Pan3 PAB-dependent poly(A)-specific ribonuclease subunit PAN3 in Rattus norvegicus [D4ADM2]

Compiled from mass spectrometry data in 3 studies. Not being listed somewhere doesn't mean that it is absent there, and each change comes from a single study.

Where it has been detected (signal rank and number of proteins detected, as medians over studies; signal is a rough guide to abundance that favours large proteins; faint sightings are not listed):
• thymus | rank 2600 of 3800 (1 study)
• INS-1E cells | rank 6600 of 10000 (1 study)

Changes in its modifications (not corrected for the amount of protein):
• S42 phosphorylation (D4ADM2): DNP vs untreated — differentiated rat L6 myotubes — quantified only in DNP (n=4)
• S42 phosphorylation (D4ADM2): aripiprazole vs untreated — differentiated rat L6 myotubes — quantified only in aripiprazole (n=4)
• S45 phosphorylation (D4ADM2): aripiprazole vs untreated — differentiated rat L6 myotubes — quantified only in aripiprazole (n=4)